== PF3D7_1353400 – Ran-binding protein, putative in Plasmodium falciparum [Q8IDG6] ==

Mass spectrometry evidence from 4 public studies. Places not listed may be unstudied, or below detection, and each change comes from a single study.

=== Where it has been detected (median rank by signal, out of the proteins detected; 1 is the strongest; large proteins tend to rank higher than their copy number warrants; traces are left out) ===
• gametocytes — #1800 of 4300 (1 study)
• asexual blood stage (Plasmodium falciparum with Homo sapiens) — #2500 of 5900 (1 study)
• cultured cells — #2100 of 3800 (2 studies, 2000 to 2200)

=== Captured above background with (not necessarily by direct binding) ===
• PhIL1-BirA-GFP with biotin vs wild-type 3D7 with biotin [streptavidin pull-downs from Plasmodium falciparum PfPhIL1-BirA-GFP blood-stage parasites vs streptavidin pull-downs from Plasmodium falciparum 3D7 blood-stage parasites]: 5-fold (n=2)